**Macaca fascicularis TOMM22 (Mitochondrial import receptor subunit TOM22 homolog) [Q4R3C7]**

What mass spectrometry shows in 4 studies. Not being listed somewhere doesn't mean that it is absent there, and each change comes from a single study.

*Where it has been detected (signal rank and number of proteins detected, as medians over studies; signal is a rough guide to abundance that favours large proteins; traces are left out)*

  spinal cord: rank 1300 of 5200 (1 study)
  cerebral cortex: rank 1400 of 5300 (1 study)
  liver: rank 1600 of 4300 (1 study)
  sperm: rank 1000 of 1500 (1 study)

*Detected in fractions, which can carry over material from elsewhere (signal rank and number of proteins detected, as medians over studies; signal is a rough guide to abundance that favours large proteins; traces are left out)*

  cerebral cortex, synaptosomes: rank 920 of 7900 (1 study)